## Mus musculus Keratin, type I cytoskeletal 27 (Krt27) [Q9Z320]

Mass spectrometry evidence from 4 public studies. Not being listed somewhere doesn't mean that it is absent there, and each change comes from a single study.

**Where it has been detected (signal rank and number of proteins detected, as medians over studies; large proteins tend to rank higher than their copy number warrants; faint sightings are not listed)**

  back skin dermis | rank 57 of 1900 (1 study)
  skin | rank 290 of 5400 (2 studies, 63 to 520)
  ear dermis | rank 560 of 2000 (1 study)
  back skin | rank 1700 of 3600 (1 study)
  forepaw | rank 1900 of 3500 (1 study)